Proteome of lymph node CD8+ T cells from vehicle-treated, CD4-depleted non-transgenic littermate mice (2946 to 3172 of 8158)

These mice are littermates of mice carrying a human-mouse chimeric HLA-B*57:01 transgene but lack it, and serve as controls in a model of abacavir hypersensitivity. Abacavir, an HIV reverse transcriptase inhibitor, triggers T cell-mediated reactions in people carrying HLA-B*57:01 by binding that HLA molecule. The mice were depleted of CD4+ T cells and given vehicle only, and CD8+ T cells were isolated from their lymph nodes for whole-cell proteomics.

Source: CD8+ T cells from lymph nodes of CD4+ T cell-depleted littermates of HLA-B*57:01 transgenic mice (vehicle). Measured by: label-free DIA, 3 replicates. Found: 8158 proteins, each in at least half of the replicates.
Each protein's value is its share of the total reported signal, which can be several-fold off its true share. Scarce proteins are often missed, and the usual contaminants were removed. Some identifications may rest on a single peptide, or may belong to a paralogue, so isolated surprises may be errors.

Polr3e: 18 ppm; Peli1: 18 ppm; Tnip1: 18 ppm; Eif4e2: 18 ppm; Exoc8: 18 ppm; Cep135: 18 ppm; Mettl3: 18 ppm; Dbi: 18 ppm; Tor1b: 18 ppm; Ogg1: 18 ppm; Tbc1d1: 18 ppm; Syf2: 18 ppm; Hexim1: 18 ppm; Ptp4a2: 18 ppm; Ovca2: 18 ppm; Gpkow: 18 ppm; Rprd2: 18 ppm; Chmp6: 18 ppm; Actr10: 18 ppm; Zc3h4: 18 ppm; Pea15: 18 ppm; Pdpr: 18 ppm; Bcs1l: 18 ppm; Trim34a: 18 ppm.
Pex14: 18 ppm; Eci1: 18 ppm; Tma16: 18 ppm; Shc1: 18 ppm; Ppp3cc: 18 ppm; Bccip: 18 ppm; Myef2: 18 ppm; Xrcc1: 18 ppm; Ap3s2: 18 ppm; Nol9: 18 ppm; Ptges2: 18 ppm; Rpap3: 18 ppm; Timm22: 18 ppm; Tmem19: 18 ppm; Mrpl2: 18 ppm; Trim14: 18 ppm; Ggt1: 18 ppm; Fcho1: 18 ppm; Q8C708 (Transmembrane protein C16orf54 homolog): 18 ppm; Cbx8: 18 ppm; Gng10: 18 ppm; Dtd1: 18 ppm; Fgf1: 18 ppm; Setd2: 18 ppm.
Eif1ad: 18 ppm; Sptlc1: 18 ppm; Pfkfb2: 18 ppm; Trim12a: 18 ppm; Il18r1: 18 ppm; Fgfr1op2: 18 ppm; Maz: 18 ppm; Ttf1: 18 ppm; Brat1: 18 ppm; Brpf1: 18 ppm; Gcdh: 18 ppm; Vps35l: 18 ppm; Spag9: 18 ppm; Itgae: 18 ppm; Plekhf2: 18 ppm; Sidt2: 18 ppm; Rwdd1: 18 ppm; Abhd14b: 18 ppm; Uck1: 18 ppm; Mov10: 18 ppm; Erbin: 18 ppm; Ptp4a1: 18 ppm; Mrps10: 18 ppm; Map2k5: 17 ppm.
Nsa2: 17 ppm; Acad10: 17 ppm; Hspbp1: 17 ppm; Tubgcp2: 17 ppm; Cyp20a1: 17 ppm; Actn3: 17 ppm; Wars2: 17 ppm; Cep170: 17 ppm; Ep300: 17 ppm; Cep57: 17 ppm; Yars2: 17 ppm; Arhgef7: 17 ppm; Med15: 17 ppm; Pus7: 17 ppm; Mrps21: 17 ppm; Tbl1xr1: 17 ppm; Heatr3: 17 ppm; Mpi: 17 ppm; Med14: 17 ppm; Usp15: 17 ppm; Prkab1: 17 ppm; Rtf2: 17 ppm; Nme4: 17 ppm; Vcl: 17 ppm.
Invs: 17 ppm; Hgh1: 17 ppm; Serpind1: 17 ppm; Bbc3: 17 ppm; Sec16a: 17 ppm; Rrs1: 17 ppm; Gtf2f1: 17 ppm; Cdc23: 17 ppm; Nudt9: 17 ppm; Glyctk: 17 ppm; Shoc2: 17 ppm; Ctps1: 17 ppm; Eif2d: 17 ppm; Npc1: 17 ppm; Cic: 17 ppm; Map2k4: 17 ppm; Abt1: 17 ppm; Htatip2: 17 ppm; Gemin6: 17 ppm; Ints10: 17 ppm; Timm23: 17 ppm; Cd82: 17 ppm; Sphk2: 17 ppm; Med25: 17 ppm.
Mycbp2: 17 ppm; Brox: 17 ppm; Smim8: 17 ppm; Prkrip1: 17 ppm; Nudt16: 17 ppm; Znf143: 17 ppm; Slc11a2: 17 ppm; Ganc: 17 ppm; Arfip1: 17 ppm; Zgpat: 17 ppm; Spout1: 17 ppm; Naxd: 17 ppm; Psmg4: 17 ppm; Ubr5: 17 ppm; Ccdc93: 17 ppm; Mon1b: 17 ppm; Phf2: 17 ppm; Polr1c: 17 ppm; Mrpl44: 17 ppm; Vps37b: 17 ppm; Mthfs: 17 ppm; Tut4: 17 ppm; Mtfr1l: 17 ppm; Vti1b: 17 ppm.
Atg7: 17 ppm; Rps27: 17 ppm; Mepce: 17 ppm; Ift25: 17 ppm; Pex11b: 17 ppm; Tprg1l: 17 ppm; Nqo2: 17 ppm; Prkca: 17 ppm; Nbn: 17 ppm; Fam76b: 17 ppm; Lamtor4: 17 ppm; Map4k1: 17 ppm; E2f4: 17 ppm; Pum1: 17 ppm; Idh1: 17 ppm; Isg20: 17 ppm; Uqcrh: 17 ppm; Jakmip1: 17 ppm; Zfyve26: 17 ppm; Cep128: 17 ppm; Gcsh: 17 ppm; Nub1: 17 ppm; Mrpl45: 17 ppm; Thtpa: 17 ppm.
Trmt2a: 17 ppm; Ccdc127: 17 ppm; Dnajc19: 17 ppm; Rpusd2: 17 ppm; Mark3: 17 ppm; Rgs14: 17 ppm; Wdr26: 17 ppm; Tox4: 17 ppm; Polr1f: 17 ppm; Wdr11: 17 ppm; Adar: 17 ppm; Pdxp: 17 ppm; Unc45a: 17 ppm; Tut1: 17 ppm; Aven: 17 ppm; Pip4k2c: 17 ppm; Lig1: 17 ppm; Ttc3: 17 ppm; Tatdn1: 17 ppm; Znf431: 17 ppm; Akap12: 17 ppm; Fam107b: 17 ppm; Cetn3: 17 ppm; Mtpap: 17 ppm.
Commd6: 17 ppm; Cmc4: 17 ppm; Cers2: 17 ppm; Abitram: 17 ppm; Zhx2: 17 ppm; Irf3: 17 ppm; Plbd2: 17 ppm; Gne: 17 ppm; Dstyk: 17 ppm; Diablo: 16 ppm; Ramac: 16 ppm; Tmem192: 16 ppm; Stambpl1: 16 ppm; Hscb: 16 ppm; Tm6sf1: 16 ppm; Mrpl38: 16 ppm; Ly75: 16 ppm; Fhit: 16 ppm; Fgd3: 16 ppm; Terf2: 16 ppm; Cdk9: 16 ppm; Cog5: 16 ppm; Rhot2: 16 ppm; Ube2b: 16 ppm.
Picalm: 16 ppm; Irf2bp1: 16 ppm; Rps6ka5: 16 ppm; Timm10b: 16 ppm; Aga: 16 ppm; Acox3: 16 ppm; Arfgef2: 16 ppm; Churc1: 16 ppm; Exosc2: 16 ppm; Arl6ip1: 16 ppm; Mrps27: 16 ppm.